== SCAF8 (SR-related and CTD-associated factor 8), Homo sapiens [Q9UPN6] (entries 1 to 266 of 532) ==

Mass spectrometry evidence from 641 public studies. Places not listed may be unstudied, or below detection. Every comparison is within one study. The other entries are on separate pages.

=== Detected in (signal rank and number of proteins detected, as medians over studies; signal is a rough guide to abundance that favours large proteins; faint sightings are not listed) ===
* AML blasts | no. 480 of 5000 (1 study)
* CD34+ bone marrow cells | no. 470 of 4100 (1 study)
* Flp-In T-REx 293 cells | no. 670 of 8300 (1 study)
* HEK293T cells (Homo sapiens with Severe acute respiratory syndrome coronavirus 2) | no. 700 of 5200 (1 study)
* 1BR3-hTERT cells | no. 980 of 7400 (1 study)
* MFM223 and MDA-MB-231 cells | no. 970 of 6900 (1 study)
* D283 Med cells | no. 1200 of 9600 (1 study)
* T-ALL cells | no. 1100 of 7500 (1 study)
* fibroblasts (Homo sapiens with Human betaherpesvirus 5) | no. 1100 of 6900 (1 study)
* HMy2.C1R cells | no. 1100 of 7700 (1 study)
* hESC-derived organoids | no. 1100 of 7200 (1 study)
* Merkel cell carcinoma xenograft tumor (Homo sapiens with Mus musculus) | no. 1400 of 11000 (1 study)
* MCF7 and T47D cells | no. 1200 of 7400 (1 study)
* embryoid bodies | no. 1200 of 7200 (1 study)
* EGI-1 cells | no. 1000 of 5800 (1 study)
* SU.86.86 cells | no. 1300 of 7900 (1 study)
* SNU-C5 cells (Homo sapiens with Escherichia coli) | no. 1500 of 9100 (1 study)
* JJN-3 cells | no. 1400 of 8400 (1 study)
* trophectoderm-like cells | no. 1400 of 8600 (1 study)
* KYSE-270 cells | no. 1400 of 8300 (1 study)
* mammary xenograft tumor (Homo sapiens with Mus musculus) | no. 1400 of 8100 (1 study)
* iPSC-derived neural cells | no. 1400 of 8300 (1 study)
* K029A cells | no. 1300 of 6600 (1 study)
* giant cell tumor of bone cells | no. 1400 of 7000 (1 study)
* OCI-Ly1 cells | no. 1500 of 7900 (1 study)
* SNU-C5 cells | no. 1500 of 8000 (1 study)
* iPSC-derived neuronal cells | no. 1500 of 7600 (1 study)
* UT-7 cells | no. 1300 of 5900 (1 study)
* patient-derived tumoroids | no. 1400 of 6600 (1 study)
* H441 cells | no. 1600 of 7700 (2 studies, 1500 to 1600)
* LM2 cells | no. 1500 of 7400 (1 study)
* osteosarcoma cells | no. 1500 of 7100 (1 study)
* MOLT-4 cells | no. 1400 of 5600 (2 studies, 1300 to 1500)
* U-87 MG cells | no. 1700 of 7900 (2 studies, 740 to 2600)
* LP-1 cells | no. 1700 of 8100 (1 study)
* MM6 cells | no. 1500 of 5900 (1 study)
* COR-L24 cells | no. 1900 of 8500 (1 study)
* TIG-3 cells | no. 1700 of 6700 (1 study)
* RS4;11 cells | no. 1600 of 5800 (1 study)
* CHP-212 cells | no. 910 of 1900 (1 study)
* KG-1a cells | no. 1600 of 6000 (1 study)
* OPM-2 cells | no. 1900 of 8100 (1 study)
* medulloblastoma tumor | no. 1900 of 8300 (1 study)
* HEL92.1.7 cells | no. 1600 of 5800 (1 study)
* HK-2 cells (Homo sapiens with Severe acute respiratory syndrome coronavirus 2) | no. 1400 of 4300 (1 study)
* LNCaP AI cells | no. 1700 of 6700 (1 study)
* iPSC-derived cardiac cells | no. 1800 of 6800 (1 study)
* Hep3B2.1-7 cells | no. 1700 of 6600 (1 study)
* KM12 cells | no. 1600 of 5500 (2 studies, 480 to 2700)
* induced pluripotent stem cells | no. 1900 of 7700 (15 studies, middle half 1600 to 2500)
* HEK293T cells | no. 1600 of 5800 (35 studies, middle half 1300 to 2300)
* SK-MEL-28 cells | no. 2200 of 11000 (1 study)
* stem cell-derived cerebral organoids | no. 1600 of 5600 (1 study)
* NCI-H929 cells | no. 2000 of 8500 (1 study)
* SKM-1 cells | no. 1700 of 6000 (1 study)
* TT cells | no. 2000 of 8100 (1 study)
* EOL-1 cells | no. 1700 of 5900 (1 study)
* SNU-423 cells | no. 1800 of 6600 (1 study)
* lentoid bodies | no. 2100 of 8700 (1 study)
* NB4 cells | no. 1700 of 6000 (1 study)
* Mono-Mac-6 cells | no. 1700 of 6000 (1 study)
* colorectal cancer organoids | no. 1800 of 6300 (2 studies)
* NCI-H1568 cells | no. 1900 of 7200 (1 study)
* LS180 cells | no. 2400 of 11000 (1 study)
* bone marrow mesenchymal stem cells | no. 1900 of 7100 (1 study)
* NCI-H660 cells | no. 2300 of 9500 (1 study)
* U937 cells | no. 1800 of 5800 (5 studies, 1400 to 3200)
* KM12L4a cells | no. 1700 of 5600 (1 study)
* neural stem cells | no. 2100 of 8400 (2 studies, 1800 to 2500)
* 143B cells | no. 1600 of 4500 (1 study)
* Ewing sarcoma cells | no. 2000 of 7300 (1 study)
* KG-1 cells | no. 1900 of 6000 (1 study)
* UM-UC-3 cells | no. 1700 of 5200 (1 study)
* PLB-985 cells | no. 1900 of 5900 (1 study)
* foreskin fibroblasts | no. 2100 of 7200 (1 study)
* PL-21 cells | no. 1800 of 5700 (1 study)
* PNT1A cells | no. 1800 of 5300 (1 study)
* HFFF-TERT fibroblasts (Homo sapiens with human cytomegalovirus) | no. 1900 of 5800 (1 study)
* fibroblasts (Homo sapiens with Murine respirovirus) | no. 2100 of 7300 (1 study)
* SW1990 cells | no. 2000 of 7000 (1 study)
* SET-2 cells | no. 1900 of 5900 (1 study)
* NALM-6 cells | no. 2200 of 8100 (1 study)
* HEK293 cells | no. 2000 of 6900 (34 studies, middle half 1600 to 2700)
* H1792 cells | no. 1300 of 2900 (1 study)
* MD55A3 cells | no. 2200 of 7700 (1 study)
* iPSC-derived astrocytes (Homo sapiens with JC polyomavirus) | no. 2200 of 7600 (1 study)
* fibroblasts | no. 2100 of 7300 (3 studies, 1500 to 4600)
* SIG-M5 cells | no. 1900 of 5800 (1 study)
* colon cancer cells | no. 1900 of 6100 (1 study)
* neural progenitor cells | no. 2100 of 7300 (3 studies, 1900 to 2900)
* MDA-MB-468 cells | no. 2100 of 6700 (3 studies, 1600 to 2800)
* ME-1 cells | no. 1900 of 5800 (1 study)
* A673 cells | no. 2000 of 6300 (1 study)
* BeWo b30 cells | no. 1600 of 4000 (1 study)
* RKO cells | no. 2100 of 7000 (5 studies, 1500 to 3900)
* HPB-ALL cells | no. 1500 of 3200 (1 study)
* KBM-7 cells | no. 2200 of 7500 (1 study)
* stem cell-derived islets | no. 1800 of 4700 (1 study)
* Huh7 xenograft tumor (Homo sapiens with Mus musculus) | no. 1700 of 4400 (1 study)
* kidney tubular epithelial cells | no. 2500 of 9200 (1 study)
* PeTa cells | no. 1600 of 3700 (1 study)
* naive T cells | no. 1900 of 5400 (1 study)
* SK-N-BE(2) cells (Homo sapiens with Human alphaherpesvirus 3) | no. 2000 of 5600 (1 study)
* iPSC-derived myoblasts | no. 2000 of 5700 (1 study)
* cerebral organoids | no. 2100 of 6100 (6 studies, 490 to 4200)
* SUP-T1 cells | no. 1500 of 3100 (1 study)
* prostate cancer cells | no. 2600 of 9600 (1 study)
* GSC456 glioblastoma stem cells | no. 2200 of 7000 (1 study)
* iPSC-derived retinal pigment epithelium | no. 2300 of 7600 (1 study)
* SD-1 cells | no. 2000 of 5700 (1 study)
* diffuse intrinsic pontine glioma cells | no. 1400 of 2600 (1 study)
* Burkitt lymphoma tumor | no. 1900 of 4900 (1 study)
* low-grade serous ovarian cancer cells | no. 1600 of 3400 (1 study)
* K562 cells | no. 2100 of 6100 (21 studies, middle half 1500 to 2600)
* HT-29 cells | no. 2500 of 8300 (4 studies, 1800 to 4100)
* embryonic stem cells | no. 2300 of 7200 (5 studies, 1200 to 4100)
* double-positive cells | no. 2100 of 5800 (1 study)
* OCI-AML5 cells | no. 2100 of 5900 (1 study)
* iPS cells | no. 1800 of 4300 (3 studies, 1600 to 3300)
* HAP1 cells | no. 2300 of 7100 (9 studies, middle half 1900 to 3300)
* neurons | no. 2100 of 5800 (1 study)
* P12-ICHIKAWA cells | no. 1600 of 3300 (1 study)
* HaCaT cells (Homo sapiens with Human alphaherpesvirus 1) | no. 2100 of 5800 (1 study)
* SF188 cells | no. 1500 of 2800 (1 study)
* RC-K8 cells | no. 2500 of 7800 (1 study)
* MAST109 cells | no. 2600 of 8700 (1 study)
* ACH-3P cells | no. 1400 of 2600 (1 study)
* Mast97 cells | no. 2600 of 8700 (1 study)
* medulloblastoma | no. 2500 of 7700 (2 studies, 1900 to 3100)
* iPSC-derived endothelial cells | no. 2300 of 6700 (1 study)
* VCaP cells | no. 2300 of 6300 (2 studies, 1700 to 2800)
* Kasumi-1 cells | no. 2000 of 5000 (2 studies, 2000 to 2100)
* SCC-25 cells | no. 1600 of 3300 (1 study)
* HFFF-TERT fibroblasts (Homo sapiens with Human betaherpesvirus 5) | no. 2400 of 7000 (2 studies, 2100 to 2600)
* pluripotent stem cell-derived neurons | no. 1800 of 4100 (1 study)
* hTERT RPE-1 cells | no. 2500 of 7800 (2 studies, 1400 to 3600)
* SUM159PT cells | no. 2300 of 6400 (3 studies, 1300 to 3300)
* lymphoma cell lines | no. 2800 of 9100 (1 study)
* osteoblasts | no. 2400 of 7100 (1 study)
* AC16 cells (Homo sapiens with Severe acute respiratory syndrome coronavirus 2) | no. 1900 of 4400 (1 study)
* SK-N-BE(2) cells | no. 2400 of 6600 (2 studies, 2100 to 2700)
* OCI-AML3 cells | no. 2100 of 5200 (2 studies, 1800 to 2400)
* HT-1080 cells | no. 2700 of 8200 (3 studies, 1800 to 3300)
* WM239A cells | no. 2500 of 7200 (1 study)
* BT-549 cells | no. 2500 of 7000 (3 studies, 2300 to 3600)
* A549 cells (Homo sapiens with Influenza A virus) | no. 2800 of 8600 (3 studies, 2300 to 4800)
* tumor pericytes | no. 2200 of 5600 (1 study)
* A2780 cells | no. 2600 of 7600 (2 studies, 1800 to 3400)
* induced neurons | no. 2600 of 7600 (3 studies, 2400 to 3300)
* 22Rv1 cells | no. 2200 of 5200 (7 studies, 1700 to 3000)
* glioblastoma cells | no. 2600 of 7200 (3 studies, 2200 to 3300)
* OCI-AML2 cells | no. 2200 of 5200 (2 studies, 1900 to 2600)
* memory T cells | no. 2300 of 5500 (1 study)
* A549 cells (Homo sapiens with Influenza B virus) | no. 2200 of 5300 (1 study)
* LOUCY cells | no. 1800 of 3600 (1 study)
* SEM cells | no. 2800 of 8100 (1 study)
* MNT-1 cells | no. 2300 of 5800 (2 studies, 2200 to 2400)
* IMR-32 cells | no. 1700 of 3200 (1 study)
* SCaBER cells | no. 2300 of 5400 (1 study)
* A375R cells | no. 2300 of 5600 (1 study)
* dermal microvascular endothelial cells | no. 2500 of 6700 (2 studies, 2000 to 3000)
* MV4-11 cells | no. 2500 of 6300 (6 studies, 1700 to 4400)
* melanoma cells | no. 2700 of 7400 (1 study)
* HL-60 cells | no. 2400 of 5700 (3 studies, 1400 to 3500)
* HaCaT cells | no. 2900 of 8400 (3 studies, 2200 to 3800)
* colon organoids | no. 2300 of 5400 (2 studies, 1800 to 2900)
* SH-SY5Y cells | no. 2700 of 7500 (11 studies, middle half 2200 to 3400)
* THP-1 cells | no. 2400 of 5900 (13 studies, middle half 1800 to 2600)
* HMC3 cells | no. 2800 of 8100 (2 studies, 2500 to 3100)
* EA.hy926 cells | no. 2800 of 7900 (2 studies, 2400 to 3200)
* ALL-SIL cells | no. 1800 of 3300 (1 study)
* TEX cells | no. 2600 of 6800 (1 study)
* iPSC-derived midbrain progenitor cells | no. 2600 of 6700 (1 study)
* pancreatic cancer cells | no. 2700 of 7000 (2 studies, 1500 to 3800)
* KARPAS-45 cells | no. 1800 of 3400 (1 study)
* VL-17A cells | no. 2500 of 6100 (1 study)
* MCF-7 cells | no. 2700 of 7000 (16 studies, middle half 2200 to 3500)
* CCRF-CEM cells | no. 1900 of 3600 (1 study)
* colon | no. 2200 of 4800 (1 study)
* A375 cells | no. 2500 of 6100 (11 studies, middle half 2100 to 2900)
* brainstem organoids | no. 1800 of 3000 (1 study)
* Hs 578T cells | no. 2400 of 5600 (2 studies, 1600 to 3200)
* SW620 cells | no. 2600 of 6700 (4 studies, 1300 to 4600)
* DKFZ-BT40 cells | no. 2400 of 5600 (1 study)
* ARPE-19 cells | no. 2600 of 6600 (2 studies, 2300 to 2900)
* AML cells | no. 2500 of 6000 (3 studies, 1500 to 2500)
* CD34+ hematopoietic stem/progenitor cells | no. 2700 of 7000 (1 study)
* HK-2 cells | no. 2200 of 4600 (2 studies, 1600 to 2800)
* A549-ACE2 cells (Homo sapiens with Severe acute respiratory syndrome coronavirus 2) | no. 2500 of 5700 (3 studies, 2400 to 3600)
* Ramos cells | no. 2600 of 6600 (3 studies, 2100 to 2700)
* NB1 cells | no. 3000 of 8300 (2 studies, 2000 to 4000)
* testis | no. 2500 of 5700 (1 study)
* MOLM-13 cells | no. 2900 of 7600 (2 studies, 1800 to 4000)
* ovarian clear cell carcinoma cells | no. 2600 of 6100 (1 study)
* myotubes | no. 2300 of 4800 (1 study)
* EBC-1 cells | no. 2800 of 7100 (1 study)
* DLD-1 cells | no. 2900 of 7800 (4 studies, 1800 to 4300)
* HD-MB03 cells | no. 2200 of 4300 (2 studies, 2100 to 2300)
* iPSC-derived macrophages | no. 3200 of 9100 (1 study)
* pancreatic islets | no. 2400 of 5200 (2 studies, 1800 to 3000)
* H9 embryonic stem cells | no. 2200 of 4600 (1 study)
* hepatocyte-like cells | no. 1900 of 3300 (1 study)
* DKFZ-BT66 cells | no. 2500 of 5700 (1 study)
* ML-2 cells | no. 2500 of 5800 (1 study)
* H1299 cells | no. 2900 of 7500 (2 studies, 1800 to 4000)
* SK-N-SH cells (Homo sapiens with Severe acute respiratory syndrome coronavirus 2) | no. 2300 of 4600 (1 study)
* JHOC-5 cells | no. 2800 of 6900 (2 studies, 2000 to 3500)
* HCT116 cells | no. 2600 of 6000 (23 studies, middle half 2000 to 2900)
* iPSC-derived neurons | no. 2800 of 6900 (5 studies, 880 to 3600)
* MDA-MB-231 cells | no. 2700 of 6300 (14 studies, middle half 2500 to 3900)
* HFF-1 cells | no. 2500 of 5400 (3 studies, 2200 to 4400)
* Panc 10.05 cells | no. 2500 of 5500 (1 study)
* cultured breast cell line | no. 2800 of 6900 (1 study)
* AsPC-1 cells | no. 2800 of 6700 (1 study)
* CD4+CCR6+ T cells | no. 2400 of 5000 (1 study)
* A431 cells | no. 3000 of 8000 (2 studies, 2400 to 3600)
* HFFF-TERT fibroblasts | no. 2800 of 6900 (2 studies, 1800 to 3800)
* MOLT-16 cells | no. 2000 of 3400 (1 study)
* BT-474 cells | no. 2900 of 7300 (2 studies, 2200 to 3600)
* Huh7 cells (Homo sapiens with MERS coronavirus) | no. 2800 of 6900 (1 study)
* cholangiocytes | no. 3000 of 7500 (1 study)
* JeKo-1 cells | no. 2500 of 5500 (1 study)
* HPAC cells | no. 2700 of 6100 (1 study)
* 293T cells (Homo sapiens with Severe acute respiratory syndrome coronavirus 2) | no. 3000 of 7600 (1 study)
* NT2-D1 cells | no. 2400 of 4800 (1 study)
* Panc-1 cells | no. 2800 of 6600 (5 studies, 1800 to 3100)
* HFFF-TERT fibroblasts (Homo sapiens with Vaccinia virus) | no. 2900 of 6900 (2 studies, 1800 to 4000)
* MO3.13 cells | no. 1900 of 3200 (1 study)
* hepatic progenitor cells | no. 2000 of 3400 (1 study)
* SK-MEL-239 cells | no. 2400 of 4700 (1 study)
* C-28/I2 cells | no. 2100 of 3800 (1 study)
* 1321N1 cells | no. 3600 of 11000 (1 study)
* Expi293F cells | no. 2000 of 3400 (1 study)
* prostate tumor orthograft (Homo sapiens with Mus musculus) | no. 1900 of 3100 (1 study)
* U2OS cells | no. 2800 of 6700 (12 studies, middle half 1900 to 3200)
* A549 cells (Homo sapiens with Severe acute respiratory syndrome coronavirus 2) | no. 2500 of 5200 (2 studies, 1900 to 3100)
* N/TERT-1 keratinocytes | no. 2900 of 6900 (1 study)
* Huh7 cells (Homo sapiens with Severe acute respiratory syndrome coronavirus 2) | no. 3100 of 7600 (1 study)
* 293T cells | no. 3100 of 7600 (1 study)
* cardiac organoids | no. 2200 of 3900 (1 study)
* KCNR cells | no. 3300 of 8700 (1 study)
* SU-DIPGXIII cells | no. 1800 of 2600 (1 study)
* OE33 cells | no. 2600 of 5500 (1 study)
* PC-3 cells | no. 3100 of 7500 (5 studies, 2200 to 4100)
* HCT-15 cells | no. 2700 of 5900 (2 studies, 2400 to 3100)
* PEER cells | no. 2100 of 3400 (1 study)
* OVCAR-3 cells | no. 3300 of 8700 (2 studies, 3000 to 3700)
* Huh7 cells | no. 3100 of 7600 (7 studies, 2600 to 3700)
* pluripotent stem cells | no. 2700 of 5600 (1 study)
* MEL202 R625G-DEG cells | no. 3200 of 7900 (1 study)
* HepG2 cells | no. 3100 of 7200 (15 studies, middle half 2600 to 3700)
* bone marrow plasma cells | no. 2800 of 5900 (1 study)
* A549-ACE2 cells | no. 2700 of 5700 (3 studies, 2500 to 3700)
* umbilical vein endothelial cells | no. 2900 of 6500 (1 study)
* SKOV3-IP1 cells | no. 2900 of 6300 (1 study)
* LS1034 cells | no. 3200 of 7900 (1 study)
* CD4+ T cells | no. 3200 of 7700 (2 studies, 2800 to 3600)
* THP-1 macrophages (Homo sapiens with Vaccinia virus) | no. 3100 of 7200 (1 study)
* T-REx-293 cells | no. 3100 of 7100 (2 studies, 2600 to 3600)
* Huh1 cells | no. 2800 of 5900 (2 studies, 1900 to 3700)
* fibroblasts (Homo sapiens with human cytomegalovirus) | no. 3000 of 6600 (1 study)
* iPSC-derived cardiomyocytes | no. 3000 of 6500 (3 studies, 2200 to 3200)
* HSC-6 cells | no. 2100 of 3200 (1 study)
* gastric cancer cell lines | no. 3200 of 7500 (1 study)
* HFFF2 cells | no. 3000 of 6700 (1 study)
* U1 cells (Homo sapiens with Human immunodeficiency virus 1) | no. 3000 of 6400 (1 study)